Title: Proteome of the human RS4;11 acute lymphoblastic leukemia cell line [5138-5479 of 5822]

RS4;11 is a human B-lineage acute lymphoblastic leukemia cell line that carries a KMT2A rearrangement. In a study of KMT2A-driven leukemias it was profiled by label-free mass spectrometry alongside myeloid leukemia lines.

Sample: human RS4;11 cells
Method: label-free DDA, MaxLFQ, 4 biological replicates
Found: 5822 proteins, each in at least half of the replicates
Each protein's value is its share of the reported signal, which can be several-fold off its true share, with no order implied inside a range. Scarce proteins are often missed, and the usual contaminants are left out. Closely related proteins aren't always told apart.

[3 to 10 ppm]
(Lyso)-N-acylphosphatidylethanolamine lipase (ABHD4)
Acyl-CoA-binding domain-containing protein 5 (ACBD5)
Protein argonaute-3 (AGO3)
Adenosylhomocysteinase 3 (AHCYL2)
Aldo-keto reductase family 1 member C3 (AKR1C3)
5-aminolevulinate synthase, non-specific, mitochondrial (ALAS1)
Aldehyde dehydrogenase family 3 member B1 (ALDH3B1)
Dol-P-Glc:Glc(2)Man(9)GlcNAc(2)-PP-Dol alpha-1,2-glucosyltransferase (ALG10/ALG10B)
Alpha-ketoglutarate-dependent dioxygenase alkB homolog 4 (ALKBH4)
Anaphase-promoting complex subunit 16 (ANAPC16)
AP-5 complex subunit zeta-1 (AP5Z1)
DNA dC->dU-editing enzyme APOBEC-3B (APOBEC3B)
Apolipoprotein L3 (APOL3)
Autophagy-related protein 101 (ATG101)
Ubiquitin-like protein ATG12 (ATG12)
Autophagy-related protein 16-1 (ATG16L1)
Autophagy-related protein 2 homolog A (ATG2A)
Autophagy-related protein 2 homolog B (ATG2B)
Atlastin-1 (ATL1)
Phospholipid-transporting ATPase IH (ATP11A)
Sodium/potassium-transporting ATPase subunit beta-1 (ATP1B1)
Attractin (ATRN)
Methylglutaconyl-CoA hydratase, mitochondrial (AUH)
Beta-1,3-galactosyltransferase 6 (B3GALT6)
Bcl2-associated agonist of cell death (BAD)
Breast carcinoma-amplified sequence 4 (BCAS4)
Bridging integrator 3 (BIN3)
Bridge-like lipid transfer protein family member 3B (BLTP3B)
BolA-like protein 1 (BOLA1)
BLOC-1-related complex subunit 8 (BORCS8)
BSD domain-containing protein 1 (BSDC1)
Uncharacterized protein C15orf39 (C15orf39)
Uncharacterized protein C19orf47 (C19orf47)
UPF0461 protein C5orf24 (C5orf24)
Soluble calcium-activated nucleotidase 1 (CANT1)
Peripheral plasma membrane protein CASK (CASK)
Caspase-10 (CASP10)
Coiled-coil domain-containing protein 88B (CCDC88B)
Coiled-coil domain-containing protein 91 (CCDC91)
Cell cycle progression protein 1 (CCPG1)
B-cell antigen receptor complex-associated protein beta chain (CD79B)
Cell division cycle 7-related protein kinase (CDC7)
Cell division cycle-associated protein 3 (CDCA3)
Cyclin-dependent kinase 17 (CDK17)
Centromere protein Q (CENPQ)
Centrosomal protein of 128 kDa (CEP128)
Centrosomal protein of 44 kDa (CEP44)
Small ribosomal subunit protein mS37 (CHCHD1)
Carbohydrate sulfotransferase 14 (CHST14)
Cytoskeleton-associated protein 2-like (CKAP2L)
H(+)/Cl(-) exchange transporter 3 (CLCN3)
C-type lectin domain family 2 member D (CLEC2D)
Tetranectin (CLEC3B)
C-Maf-inducing protein (CMIP)
Protein canopy homolog 4 (CNPY4)
Ubiquinone biosynthesis O-methyltransferase, mitochondrial (COQ3)
Cytochrome c oxidase assembly protein COX19 (COX19)
Cytochrome c oxidase subunit 7B, mitochondrial (COX7B)
Centrosomal P4.1-associated protein (CPAP)
Copine-8 (CPNE8)
DNA-directed RNA polymerase III subunit RPC9 (CRCP)
CREB-regulated transcription coactivator 1 (CRTC1)
Lambda-crystallin homolog (CRYL1)
Casein kinase I isoform epsilon (CSNK1E)
Catenin beta-1 (CTNNB1)
DENN domain-containing protein 1A (DENND1A)
DENN domain-containing protein 4B (DENND4B)
Probable ATP-dependent RNA helicase DHX34 (DHX34)
Protein diaphanous homolog 3 (DIAPH3)
ATP synthase subunit s, mitochondrial (DMAC2L)
DmX-like protein 2 (DMXL2)
Protein kintoun (DNAAF2)
DNL-type zinc finger protein (DNLZ)
Dedicator of cytokinesis protein 5 (DOCK5)
Protein DOP1B (DOP1B)
Endothelin-converting enzyme 2 (ECE2)
Protein ECT2 (ECT2)
Etoposide-induced protein 2.4 homolog (EI24)
Eukaryotic translation initiation factor 4E-binding protein 1 (EIF4EBP1)
ER membrane protein complex subunit 4 (EMC4)
Echinoderm microtubule-associated protein-like 2 (EML2)
Cytosolic endo-beta-N-acetylglucosaminidase (ENGASE)
Ergosterol biosynthetic protein 28 homolog (ERG28)
Endoplasmic reticulum-Golgi intermediate compartment protein 2 (ERGIC2)
Glutamate-rich protein 1 (ERICH1)
N-acetyltransferase ESCO2 (ESCO2)
Separin (ESPL1)
Splicing factor ESS-2 homolog (ESS2)
40-kDa huntingtin-associated protein (F8A1)
Serine protease FAM111A (FAM111A)
Fibrillin-2 (FBN2)
Fibrosin-1-like protein (FBRSL1)
F-BAR and double SH3 domains protein 2 (FCHSD2)
Fidgetin-like protein 1 (FIGNL1)
FSD1-like protein (FSD1L)
FUN14 domain-containing protein 2 (FUNDC2)
UAP56-interacting factor (FYTTD1)
Guanylate-binding protein 2 (GBP2)
GRIP and coiled-coil domain-containing protein 2 (GCC2)
Glycine cleavage system H protein, mitochondrial (GCSH)
Golgi to ER traffic protein 4 homolog (GET4)
FAD-linked sulfhydryl oxidase ALR (GFER)
Glycosyltransferase 8 domain-containing protein 1 (GLT8D1)
Glycolipid transfer protein (GLTP)
Golgin subfamily A member 4 (GOLGA4)
Glycerophosphocholine phosphodiesterase GPCPD1 (GPCPD1)
G protein-regulated inducer of neurite outgrowth 1 (GPRIN1)
Gasdermin-E (GSDME)
Glutathione S-transferase C-terminal domain-containing protein (GSTCD)
General transcription factor IIH subunit 3 (GTF2H3)
3-hydroxyanthranilate 3,4-dioxygenase (HAAO)
Factor VII-activating protease (HABP2)
Serine/threonine-protein kinase haspin (HASPIN)
HAUS augmin-like complex subunit 2 (HAUS2)
HAUS augmin-like complex subunit 3 (HAUS3)
Histone deacetylase 5 (HDAC5)
Huntingtin-interacting protein 1 (HIP1)
Hematopoietic SH2 domain-containing protein (HSH2D)
Basement membrane-specific heparan sulfate proteoglycan core protein (HSPG2)
Protein-S-isoprenylcysteine O-methyltransferase (ICMT)
Interferon-related developmental regulator 2 (IFRD2)
Insulin-like growth factor-binding protein 7 (IGFBP7)
Immunoglobulin superfamily member 8 (IGSF8)
Inhibitor of growth protein 3 (ING3)
Inositol polyphosphate 5-phosphatase K (INPP5K)
Importin-13 (IPO13)
IQ motif and SEC7 domain-containing protein 1 (IQSEC1)
Integrin alpha-V (ITGAV)
Protein ITPRID2 (ITPRID2)
Tyrosine-protein kinase JAK3 (JAK3)
Protein Jumonji (JARID2)
KAT8 regulatory NSL complex subunit 2 (KANSL2)
Histone acetyltransferase KAT5 (KAT5)
BTB/POZ domain-containing protein KCTD5 (KCTD5)
ER lumen protein-retaining receptor 2 (KDELR2)
Lysine-specific demethylase 5B (KDM5B)
Lysine-specific demethylase 6A (KDM6A/UTY)
Kelch-like protein 11 (KLHL11)
Dolichyl-diphosphooligosaccharide--protein glycosyltransferase subunit KCP2 (KRTCAP2)
Ligand-dependent corepressor (LCOR)
Phospholysine phosphohistidine inorganic pyrophosphate phosphatase (LHPP)
Protein lin-9 homolog (LIN9)
Protein LLP homolog (LLPH)
Phosphatidate phosphatase LPIN1 (LPIN1)
MAD2L1-binding protein (MAD2L1BP)
Mannosyl-oligosaccharide 1,2-alpha-mannosidase IB (MAN1A2)
Microtubule-associated protein 2 (MAP2)
Mitogen-activated protein kinase 9 (MAPK9)
MAP3K12-binding inhibitory protein 1 (MBIP)
NADP-dependent malic enzyme (ME1)
Mediator of RNA polymerase II transcription subunit 30 (MED30)
Maternal embryonic leucine zipper kinase (MELK)
Ribosome assembly protein METTL17, mitochondrial (METTL17)
Major facilitator superfamily domain-containing protein 10 (MFSD10)
E3 ubiquitin-protein ligase MGRN1 (MGRN1)
E3 ubiquitin-protein ligase MIB1 (MIB1)
[F-actin]-monooxygenase MICAL3 (MICAL3)
Calcium uptake protein 2, mitochondrial (MICU2)
Multiple inositol polyphosphate phosphatase 1 (MINPP1)
GATOR2 complex protein MIOS (MIOS)
MAP kinase-interacting serine/threonine-protein kinase 1 (MKNK1)
Protein AF-10 (MLLT10)
Protein AF-17 (MLLT6)
Matrix metalloproteinase-14 (MMP14)
Protein MMS22-like (MMS22L)
MOB kinase activator 2 (MOB2)
Adenylyltransferase and sulfurtransferase MOCS3 (MOCS3)
MORF4 family-associated protein 1 (MRFAP1)
Large ribosomal subunit protein mL51 (MRPL51)
Myocardin-related transcription factor B (MRTFB)
Male-specific lethal 1 homolog (MSL1)
NADH-ubiquinone oxidoreductase chain 1 (MT-ND1)
Metastasis-associated protein MTA3 (MTA3)
S-methyl-5'-thioadenosine phosphorylase (MTAP)
Mitochondrial fission regulator 2 (MTFR2)
Phosphatidylinositol-3-phosphate phosphatase MTMR1 (MTMR1)
Phosphatidylinositol-3,5-bisphosphate 3-phosphatase MTMR3 (MTMR3)
Myotubularin-related protein 9 (MTMR9)
Mitochondrial nucleoid-associated protein 1 (MTNAP1)
5-taurinomethyluridine-[tRNA] synthase subunit MTO1, mitochondrial (MTO1)
Multivesicular body subunit 12A (MVB12A)
N-alpha-acetyltransferase 38, NatC auxiliary subunit (NAA38)
NGFI-A-binding protein 2 (NAB2)
Neutral cholesterol ester hydrolase 1 (NCEH1)
NADH dehydrogenase [ubiquinone] 1 alpha subcomplex subunit 11 (NDUFA11)
NADH dehydrogenase [ubiquinone] 1 subunit C1, mitochondrial (NDUFC1)
Nectin-1 (NECTIN1)
Nectin-2 (NECTIN2)
Nexilin (NEXN)
Neurofibromin (NF1)
Merlin (NF2)
NF-kappa-B inhibitor epsilon (NFKBIE)
Uncharacterized protein NKAPD1 (NKAPD1)
NF-kappa-B inhibitor-interacting Ras-like protein 2 (NKIRAS2)
NLR family member X1 (NLRX1)
Nocturnin (NOCT)
Nucleolar protein 12 (NOL12)
Neurogenic locus notch homolog protein 1 (NOTCH1)
NAD(P)H dehydrogenase [quinone] 1 (NQO1)
7-methylguanosine phosphate-specific 5'-nucleotidase (NT5C3B)
2'-5'-oligoadenylate synthase 3 (OAS3)
Origin recognition complex subunit 1 (ORC1)
ORM1-like protein 2 (ORMDL2)
Oxysterol-binding protein-related protein 2 (OSBPL2)
Protein PALS2 (PALS2)
Probable proline--tRNA ligase, mitochondrial (PARS2)
Prenylcysteine oxidase 1-like (PCYOX1L)
Myomegalin (PDE4DIP)
Platelet endothelial cell adhesion molecule (PECAM1)
Peroxisomal ATPase PEX1 (PEX1)
Peroxisomal ATPase PEX6 (PEX6)
Protein-glucosylgalactosylhydroxylysine glucosidase (PGGHG)
Glucose 1,6-bisphosphate synthase (PGM2L1)
Polyhomeotic-like protein 3 (PHC3)
PHD finger protein 23 (PHF23)
Phytanoyl-CoA dioxygenase domain-containing protein 1 (PHYHD1)
Phosphatidylinositol 4-kinase type 2-alpha (PI4K2A)
E3 SUMO-protein ligase PIAS4 (PIAS4)
Progesterone-induced-blocking factor 1 (PIBF1)
GPI ethanolamine phosphate transferase 2, catalytic subunit (PIGG)
Pleckstrin homology domain-containing family O member 1 (PLEKHO1)
Phospholipid scramblase 1 (PLSCR1)
Protein kinase C epsilon type (PRKCE)
Protein arginine N-methyltransferase 9 (PRMT9)
Mitochondrial ribonuclease P catalytic subunit (PRORP)
PH and SEC7 domain-containing protein 3 (PSD3)
Presenilin-1 (PSEN1)
Sulfhydryl oxidase 1 (QSOX1)
R3H and coiled-coil domain-containing protein 1 (R3HCC1)
Ras-related protein Rab-13 (RAB13)
Ras-related protein Rab-33B (RAB33B)
Ras-related protein Rab-3D (RAB3D)
Ras-related protein Rab-4A (RAB4A)
Rab GTPase-activating protein 1-like (RABGAP1L)
Cell cycle checkpoint protein RAD17 (RAD17)
DNA repair protein RAD51 homolog 3 (RAD51C)
Probable arginine--tRNA ligase, mitochondrial (RARS2)
Ribonucleoprotein PTB-binding 2 (RAVER2)
Retinoblastoma-like protein 1 (RBL1)
RNA-binding protein 38 (RBM38/RBM24)
Reticulophagy regulator 2 (RETREG2)
DNA-binding protein RFXANK (RFXANK)
Regulator of G-protein signaling 14 (RGS14)
Receptor-interacting serine/threonine-protein kinase 2 (RIPK2)
RecQ-mediated genome instability protein 1 (RMI1)
Required for meiotic nuclear division protein 1 homolog (RMND1)
Ribonuclease H1 (RNASEH1)
E3 ubiquitin-protein ligase RNF168 (RNF168)
E3 ubiquitin-protein ligase RNF5 (RNF5)
RNA-binding region-containing protein 3 (RNPC3)
Roundabout homolog 2 (ROBO2)
Retinitis pigmentosa 9 protein (RP9)
X-linked retinitis pigmentosa GTPase regulator-interacting protein 1 (RPGRIP1)
Large ribosomal subunit protein eL37 (RPL37)
Ribonuclease P protein subunit p14 (RPP14)
Ribosomal protein S6 kinase alpha-5 (RPS6KA5)
Ribosomal protein S6 kinase beta-2 (RPS6KB2)
Ras-related protein R-Ras2 (RRAS2)
Store-operated calcium entry-associated regulatory factor (SARAF)
Protein SCAI (SCAI)
Sodium channel modifier 1 (SCNM1)
Succinate dehydrogenase assembly factor 4, mitochondrial (SDHAF4)
Epimerase family protein SDR39U1 (SDR39U1)
Selenocysteine insertion sequence-binding protein 2 (SECISBP2)
Semaphorin-4D (SEMA4D)
Small glutamine-rich tetratricopeptide repeat-containing protein beta (SGTB)
Paired amphipathic helix protein Sin3b (SIN3B)
NAD-dependent protein deacetylase sirtuin-3, mitochondrial (SIRT3)
Solute carrier family 12 member 9 (SLC12A9)
Sodium-dependent phosphate transporter 2 (SLC20A2)
Mitochondrial basic amino acids transporter (SLC25A29)
Adenosine 3'-phospho 5'-phosphosulfate transporter 1 (SLC35B2)
Solute carrier family 35 member F2 (SLC35F2)
Neutral amino acid transporter 9 (SLC38A9)
Zinc transporter ZIP6 (SLC39A6)
Zinc transporter ZIP9 (SLC39A9)
Sodium-dependent multivitamin transporter (SLC5A6)
Mothers against decapentaplegic homolog 9 (SMAD9)
Telomerase-binding protein EST1A (SMG6)
Sorting nexin-18 (SNX18)
Sorbin and SH3 domain-containing protein 1 (SORBS1)
Son of sevenless homolog 1 (SOS1)
Ankyrin repeat domain-containing protein SOWAHD (SOWAHD)
Sperm-associated antigen 1 (SPAG1)
Protein spinster homolog 1 (SPNS1)
Signal peptide peptidase-like 2A (SPPL2A)
SPRY domain-containing protein 3 (SPRYD3)
SPRY domain-containing protein 4 (SPRYD4)
Sin3 histone deacetylase corepressor complex component SDS3 (SUDS3)
STAGA complex 65 subunit gamma (SUPT7L)
Surfeit locus protein 1 (SURF1)
Histone-lysine N-methyltransferase SUV39H1 (SUV39H1)
Transcriptional adapter 1 (TADA1)
Phosphatidate cytidylyltransferase, mitochondrial (TAMM41)
Protein TASOR 2 (TASOR2)
TBC1 domain family member 10A (TBC1D10A)
Carabin (TBC1D10C)
V-type proton ATPase 116 kDa subunit a 3 (TCIRG1)
T-complex protein 11-like protein 1 (TCP11L1)
Tudor and KH domain-containing protein (TDRKH)
Talin-2 (TLN2)
Transmembrane protein 120A (TMEM120A)
Transmembrane protein 161A (TMEM161A)
Transmembrane protein 179B (TMEM179B)
Transmembrane protein 223 (TMEM223)
Membralin (TMEM259)
Torsin-2A (TOR2A)
Thiopurine S-methyltransferase (TPMT)
E3 ubiquitin-protein ligase TRIM13 (TRIM13)
Mitochondrial tRNA-specific 2-thiouridylase 1 (TRMU)
TSC22 domain family protein 2 (TSC22D2)
Tetratricopeptide repeat protein 17 (TTC17)
Thioredoxin domain-containing protein 15 (TXNDC15)
UDP-N-acetylhexosamine pyrophosphorylase-like protein 1 (UAP1L1)
Ubiquitin-conjugating enzyme E2 D1 (UBE2D1/UBE2D4)
UbiA prenyltransferase domain-containing protein 1 (UBIAD1)
Serine/threonine-protein kinase ULK3 (ULK3)
Ubiquinol-cytochrome c reductase complex assembly factor 2 (UQCC2)
Upstream stimulatory factor 2 (USF2)
Guanine nucleotide exchange factor VAV2 (VAV2)
Vacuolar protein sorting-associated protein 37B (VPS37B)
Vam6/Vps39-like protein (VPS39)
WD repeat-containing protein 7 (WDR7)
WD repeat, SAM and U-box domain-containing protein 1 (WDSUB1)
WW domain-containing oxidoreductase (WWOX)
Transcriptional regulator Kaiso (ZBTB33)
Zinc finger and BTB domain-containing protein 40 (ZBTB40)
Zinc finger and BTB domain-containing protein 9 (ZBTB9)
Zinc finger CCHC domain-containing protein 9 (ZCCHC9)
Palmitoyltransferase ZDHHC2 (ZDHHC2)
AN1-type zinc finger protein 2B (ZFAND2B)
Zinc finger homeobox protein 3 (ZFHX3)
Zinc finger FYVE domain-containing protein 1 (ZFYVE1)
Zinc finger FYVE domain-containing protein 16 (ZFYVE16)
Zinc finger MYND domain-containing protein 11 (ZMYND11)
Zinc finger protein 131 (ZNF131)
Zinc finger protein 217 (ZNF217)
Zinc finger protein 292 (ZNF292)
Zinc finger protein 362 (ZNF362)
Zinc finger protein 430 (ZNF430)
Zinc finger protein 511 (ZNF511)
Zinc finger protein 618 (ZNF618)